# Protein abundance in human OVSAHO high-grade serous ovarian cancer cells under DMSO vehicle [1-235 of 5427]

OVSAHO is a cell line derived from human high-grade serous ovarian carcinoma, the most lethal gynaecological cancer. These cells were grown in culture and given the solvent DMSO alone for 72 hours, as the untreated reference for a panel of targeted drug treatments. The whole-cell proteome was measured by label-free data-independent mass spectrometry.

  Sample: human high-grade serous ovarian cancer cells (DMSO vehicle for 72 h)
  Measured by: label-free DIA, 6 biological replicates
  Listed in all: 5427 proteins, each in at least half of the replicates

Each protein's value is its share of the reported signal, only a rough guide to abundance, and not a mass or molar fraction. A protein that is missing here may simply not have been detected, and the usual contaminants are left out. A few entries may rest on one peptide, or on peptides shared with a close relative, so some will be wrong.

gene,protein id,description,amount (%)
H2AC20/H2AC18,Q16777,Histone H2A type 2-C,3.4
VIM,P08670,Vimentin,2.8
H2BC12/H2BC12L/H2BC5/…,O60814,Histone H2B type 1-K,2.7
ACTB,P60709,"Actin, cytoplasmic 1",2.7
HSP90AB1,P08238,Heat shock protein HSP 90-beta,2.5
EEF1A1,P68104,Elongation factor 1-alpha 1,2.1
H1-2,P16403,Histone H1.2,1.9
H4C1,P62805,Histone H4,1.8
RPS27A,P62979,Ubiquitin-ribosomal protein eS31 fusion protein,1.3
GAPDH,P04406,Glyceraldehyde-3-phosphate dehydrogenase,1.1
PFN1,P07737,Profilin-1,0.76
H3C1,P68431,Histone H3.1,0.7
PRDX1,Q06830,Peroxiredoxin-1,0.66
HNRNPA2B1,P22626,Heterogeneous nuclear ribonucleoproteins A2/B1,0.66
HSPB1,P04792,Heat shock protein beta-1,0.64
PKM,P14618,Pyruvate kinase PKM,0.64
CALR,P27797,Calreticulin,0.63
HSPA1A/HSPA1B,P0DMV8,Heat shock 70 kDa protein 1A,0.6
TXN,P10599,Thioredoxin,0.59
TUBA1B,P68363,Tubulin alpha-1B chain,0.56
LDHB,P07195,L-lactate dehydrogenase B chain,0.55
PRDX6,P30041,Peroxiredoxin-6,0.54
NPM1,P06748,Nucleophosmin,0.53
HSPE1,P61604,"10 kDa heat shock protein, mitochondrial",0.52
MDH2,P40926,"Malate dehydrogenase, mitochondrial",0.5
MIF,P14174,Macrophage migration inhibitory factor,0.46
HSPA8,P11142,Heat shock cognate 71 kDa protein,0.45
ENO1,P06733,Alpha-enolase,0.45
LDHA,P00338,L-lactate dehydrogenase A chain,0.44
STMN1,P16949,Stathmin,0.43
PRKCSH,P14314,Glucosidase 2 subunit beta,0.43
CFL1,P23528,Cofilin-1,0.42
ATP5F1A,P25705,"ATP synthase F(1) complex subunit alpha, mitochondrial",0.41
PPIA,P62937,Peptidyl-prolyl cis-trans isomerase A,0.41
YWHAB,P31946,14-3-3 protein beta/alpha,0.38
TMSB10,P63313,Thymosin beta-10,0.38
ATP5F1B,P06576,"ATP synthase F(1) complex subunit beta, mitochondrial",0.38
LGALS1,P09382,Galectin-1,0.37
HNRNPC,P07910,Heterogeneous nuclear ribonucleoproteins C1/C2,0.37
HSPA5,P11021,Endoplasmic reticulum chaperone BiP,0.37
TUBB,P07437,Tubulin beta chain,0.37
S100A11,P31949,Protein S100-A11,0.36
RPS25,P62851,Small ribosomal subunit protein eS25,0.35
S100A6,P06703,Protein S100-A6,0.35
HSPA9,P38646,"Stress-70 protein, mitochondrial",0.34
TUBB4B,P68371,Tubulin beta-4B chain,0.34
CALU,O43852,Calumenin,0.33
HSP90AA1,P07900,Heat shock protein HSP 90-alpha,0.3
LMNA,P02545,Prelamin-A/C,0.3
CFAP100,Q494V2,Cilia- and flagella-associated protein 100,0.3
SUMO3,P55854,Small ubiquitin-related modifier 3,0.3
AKR1B1,P15121,Aldo-keto reductase family 1 member B1,0.3
HSPD1,P10809,"60 kDa heat shock protein, mitochondrial",0.3
RPL6,Q02878,Large ribosomal subunit protein eL6,0.3
MICAL2,O94851,[F-actin]-monooxygenase MICAL2,0.29
TPM4,P67936,Tropomyosin alpha-4 chain,0.28
POTEF,A5A3E0,POTE ankyrin domain family member F,0.28
YWHAZ,P63104,14-3-3 protein zeta/delta,0.28
HSPA2,P54652,Heat shock-related 70 kDa protein 2,0.27
RAN,P62826,GTP-binding nuclear protein Ran,0.27
S100A4,P26447,Protein S100-A4,0.27
PDIA3,P30101,Protein disulfide-isomerase A3,0.26
H2BC26,Q8N257,Histone H2B type 3-B,0.26
ALDOA,P04075,Fructose-bisphosphate aldolase A,0.25
TGM2,P21980,Protein-glutamine gamma-glutamyltransferase 2,0.25
HSPA1L,P34931,Heat shock 70 kDa protein 1-like,0.24
S100A10,P60903,Protein S100-A10,0.24
TRIM4,Q9C037,E3 ubiquitin-protein ligase TRIM4,0.24
HNRNPU,Q00839,Heterogeneous nuclear ribonucleoprotein U,0.23
HSP90B1,P14625,Endoplasmin,0.22
PTGES3,Q15185,Prostaglandin E synthase 3,0.22
NCL,P19338,Nucleolin,0.21
VDAC2,P45880,Non-selective voltage-gated ion channel VDAC2,0.21
PGK1,P00558,Phosphoglycerate kinase 1,0.2
RPL27A,P46776,Large ribosomal subunit protein uL15,0.2
UBA1,P22314,Ubiquitin-like modifier-activating enzyme 1,0.2
ANXA5,P08758,Annexin A5,0.2
RPL7A,P62424,Large ribosomal subunit protein eL8,0.2
P4HB,P07237,Protein disulfide-isomerase,0.19
AHCY,P23526,Adenosylhomocysteinase,0.19
RPSA,P08865,Small ribosomal subunit protein uS2,0.19
NME2,P22392,Nucleoside diphosphate kinase B,0.18
GPI,P06744,Glucose-6-phosphate isomerase,0.18
ANXA1,P04083,Annexin A1,0.18
HNRNPA1,P09651,Heterogeneous nuclear ribonucleoprotein A1,0.18
ANXA2,P07355,Annexin A2,0.18
EEF2,P13639,Elongation factor 2,0.18
HNRNPK,P61978,Heterogeneous nuclear ribonucleoprotein K,0.18
MYL6,P60660,Myosin light polypeptide 6,0.18
SUB1,P53999,Activated RNA polymerase II transcriptional coactivator p15,0.17
RPL23A,P62750,Large ribosomal subunit protein uL23,0.17
FLNA,P21333,Filamin-A,0.17
RPL13A,P40429,Large ribosomal subunit protein uL13,0.17
FUS,P35637,RNA-binding protein FUS,0.17
BLTP3A,Q6BDS2,Bridge-like lipid transfer protein family member 3A,0.17
S100A13,Q99584,Protein S100-A13,0.17
CTSB,P07858,Cathepsin B,0.17
FUBP1,Q96AE4,Far upstream element-binding protein 1,0.17
PRDX2,P32119,Peroxiredoxin-2,0.17
CEP164,Q9UPV0,Centrosomal protein of 164 kDa,0.16
EEF1D,P29692,Elongation factor 1-delta,0.16
CRIP2,P52943,Cysteine-rich protein 2,0.16
PELI2,Q9HAT8,E3 ubiquitin-protein ligase pellino homolog 2,0.16
ACTN4,O43707,Alpha-actinin-4,0.16
SERBP1,Q8NC51,SERPINE1 mRNA-binding protein 1,0.16
NCOA5,Q9HCD5,Nuclear receptor coactivator 5,0.16
CS,O75390,"Citrate synthase, mitochondrial",0.16
CFL2,Q9Y281,Cofilin-2,0.16
ACTA2/ACTG2,P62736,"Actin, aortic smooth muscle",0.15
MACROH2A1,O75367,Core histone macro-H2A.1,0.15
PSAP,P07602,Prosaposin,0.15
S100A1,P23297,Protein S100-A1,0.15
RPL7,P18124,Large ribosomal subunit protein uL30,0.14
RPL22,P35268,Large ribosomal subunit protein eL22,0.14
SRSF3,P84103,Serine/arginine-rich splicing factor 3,0.14
HDGF,P51858,Hepatoma-derived growth factor,0.14
KRT19,P08727,"Keratin, type I cytoskeletal 19",0.14
MYL6B,P14649,Myosin light chain 6B,0.14
RPL12,P30050,Large ribosomal subunit protein uL11,0.14
PCLO,Q9Y6V0,Protein piccolo,0.14
RPS19,P39019,Small ribosomal subunit protein eS19,0.14
STIP1,P31948,Stress-induced-phosphoprotein 1,0.13
RPL26,P61254,Large ribosomal subunit protein uL24,0.13
SND1,Q7KZF4,Staphylococcal nuclease domain-containing protein 1,0.13
TPI1,P60174,Triosephosphate isomerase,0.12
NEDD8,Q15843,Ubiquitin-like protein NEDD8,0.12
PSAT1,Q9Y617,Phosphoserine aminotransferase,0.12
SECISBP2,Q96T21,Selenocysteine insertion sequence-binding protein 2,0.12
LMNB1,P20700,Lamin-B1,0.12
GSTP1,P09211,Glutathione S-transferase P,0.12
YWHAE,P62258,14-3-3 protein epsilon,0.12
RPS6,P62753,Small ribosomal subunit protein eS6,0.12
SLC25A6,P12236,ADP/ATP translocase 3,0.12
RPL4,P36578,Large ribosomal subunit protein uL4,0.12
RANBP1,P43487,Ran-specific GTPase-activating protein,0.11
ACTN1,P12814,Alpha-actinin-1,0.11
DNAH8,Q96JB1,Dynein axonemal heavy chain 8,0.11
MT-ATP8,P03928,ATP synthase F(0) complex subunit 8,0.11
RPL11,P62913,Large ribosomal subunit protein uL5,0.11
MSN,P26038,Moesin,0.11
RPL8,P62917,Large ribosomal subunit protein uL2,0.11
VCL,P18206,Vinculin,0.11
PRDX5,P30044,"Peroxiredoxin-5, mitochondrial",0.11
RPS14,P62263,Small ribosomal subunit protein uS11,0.11
ZYX,Q15942,Zyxin,0.11
PA2G4,Q9UQ80,Proliferation-associated protein 2G4,0.11
ENO2,P09104,Gamma-enolase,0.11
GANAB,Q14697,Neutral alpha-glucosidase AB,0.1
CSRP1,P21291,Cysteine and glycine-rich protein 1,0.1
ST13,P50502,Hsc70-interacting protein,0.1
SRI,P30626,Sorcin,0.1
RPL18,Q07020,Large ribosomal subunit protein eL18,0.1
PARK7,Q99497,Parkinson disease protein 7,0.1
AK2,P54819,"Adenylate kinase 2, mitochondrial",0.1
RPL35,P42766,Large ribosomal subunit protein uL29,0.1
GSTO1,P78417,Glutathione S-transferase omega-1,0.1
RPL27,P61353,Large ribosomal subunit protein eL27,0.099
RPS3,P23396,Small ribosomal subunit protein uS3,0.099
HNRNPM,P52272,Heterogeneous nuclear ribonucleoprotein M,0.097
PCBP2,Q15366,Poly(rC)-binding protein 2,0.096
TPD52L2,O43399,Tumor protein D54,0.096
RPLP2,P05387,Large ribosomal subunit protein P2,0.096
SPON1,Q9HCB6,Spondin-1,0.095
UBE2N,P61088,Ubiquitin-conjugating enzyme E2 N,0.095
EEF1B2,P24534,Elongation factor 1-beta,0.095
ATP5PD,O75947,"ATP synthase peripheral stalk subunit d, mitochondrial",0.094
HMGN2,P05204,Non-histone chromosomal protein HMG-17,0.094
HSPA4,P34932,Heat shock 70 kDa protein 4,0.093
BCAT1,P54687,"Branched-chain-amino-acid aminotransferase, cytosolic",0.093
MDH1,P40925,"Malate dehydrogenase, cytoplasmic",0.093
MYL12B/MYL12A,O14950,Myosin regulatory light chain 12B,0.092
CHMP4B,Q9H444,Charged multivesicular body protein 4b,0.092
EIF5A,P63241,Eukaryotic translation initiation factor 5A-1,0.091
TUBB2A,Q13885,Tubulin beta-2A chain,0.091
TPM3,P06753,Tropomyosin alpha-3 chain,0.09
PHGDH,O43175,D-3-phosphoglycerate dehydrogenase,0.089
ASS1,P00966,Argininosuccinate synthase,0.089
MYH9,P35579,Myosin-9,0.088
PSME1,Q06323,Proteasome activator complex subunit 1,0.087
KIF14,Q15058,Kinesin-like protein KIF14,0.087
MARCKSL1,P49006,MARCKS-related protein,0.086
RPS18,P62269,Small ribosomal subunit protein uS13,0.086
TBCB,Q99426,Tubulin-folding cofactor B,0.086
TAGLN2,P37802,Transgelin-2,0.085
LRRC59,Q96AG4,Leucine-rich repeat-containing protein 59,0.085
PPIB,P23284,Peptidyl-prolyl cis-trans isomerase B,0.085
RPS3A,P61247,Small ribosomal subunit protein eS1,0.085
PGAM1,P18669,Phosphoglycerate mutase 1,0.084
RPS16,P62249,Small ribosomal subunit protein uS9,0.084
RPS2,P15880,Small ribosomal subunit protein uS5,0.083
RPL38,P63173,Large ribosomal subunit protein eL38,0.083
PDIA4,P13667,Protein disulfide-isomerase A4,0.083
SOD1,P00441,Superoxide dismutase [Cu-Zn],0.082
HINT1,P49773,Adenosine 5'-monophosphoramidase HINT1,0.081
RPL17,P18621,Large ribosomal subunit protein uL22,0.081
H2AZ1/H2AZ2,P0C0S5,Histone H2A.Z,0.08
RPL3,P39023,Large ribosomal subunit protein uL3,0.079
RPL19,P84098,Large ribosomal subunit protein eL19,0.079
HNRNPH1,P31943,Heterogeneous nuclear ribonucleoprotein H,0.079
EFTUD2,Q15029,116 kDa U5 small nuclear ribonucleoprotein component,0.079
VDAC1,P21796,Non-selective voltage-gated ion channel VDAC1,0.078
RPL29,P47914,Large ribosomal subunit protein eL29,0.078
CANX,P27824,Calnexin,0.078
EIF6,P56537,Eukaryotic translation initiation factor 6,0.078
VCP,P55072,Transitional endoplasmic reticulum ATPase,0.078
RPS11,P62280,Small ribosomal subunit protein uS17,0.078
PDIA6,Q15084,Protein disulfide-isomerase A6,0.076
SYNCRIP,O60506,Heterogeneous nuclear ribonucleoprotein Q,0.076
RPL13,P26373,Large ribosomal subunit protein eL13,0.075
EEF1G,P26641,Elongation factor 1-gamma,0.075
RPS9,P46781,Small ribosomal subunit protein uS4,0.075
RPS8,P62241,Small ribosomal subunit protein eS8,0.075
CDC37,Q16543,Hsp90 co-chaperone Cdc37,0.075
TRIM28,Q13263,Transcription intermediary factor 1-beta,0.075
BANF1,O75531,Barrier-to-autointegration factor,0.074
RPS4X,P62701,"Small ribosomal subunit protein eS4, X isoform",0.074
NONO,Q15233,Non-POU domain-containing octamer-binding protein,0.074
RPS20,P60866,Small ribosomal subunit protein uS10,0.074
FLNB,O75369,Filamin-B,0.074
RPS12,P25398,Small ribosomal subunit protein eS12,0.074
ATP5PO,P48047,"ATP synthase peripheral stalk subunit OSCP, mitochondrial",0.073
RPL36,Q9Y3U8,Large ribosomal subunit protein eL36,0.072
RBMX,P38159,"RNA-binding motif protein, X chromosome",0.072
RPL31,P62899,Large ribosomal subunit protein eL31,0.072
PEDS1-UBE2V1,I3L0A0,HCG2044781,0.072
PHB1,P35232,Prohibitin 1,0.07
PTMS,P20962,Parathymosin,0.07
CLIC1,O00299,Chloride intracellular channel protein 1,0.07
XRCC6,P12956,X-ray repair cross-complementing protein 6,0.07
STK39,Q9UEW8,STE20/SPS1-related proline-alanine-rich protein kinase,0.069
SET,Q01105,Protein SET,0.069
CPNE1,Q99829,Copine-1,0.068
RPS13,P62277,Small ribosomal subunit protein uS15,0.068
RPLP0,P05388,Large ribosomal subunit protein uL10,0.068
MAPRE1,Q15691,Microtubule-associated protein RP/EB family member 1,0.067

Histones, vimentin, actin, HSP90, elongation factor 1-alpha and glycolytic enzymes such as GAPDH, PKM and ENO1 rank near the top, as expected for a proliferating cultured cell line. The high rank of vimentin alongside S100 proteins and galectin-1 fits the mixed epithelial and mesenchymal character often seen in ovarian cancer lines.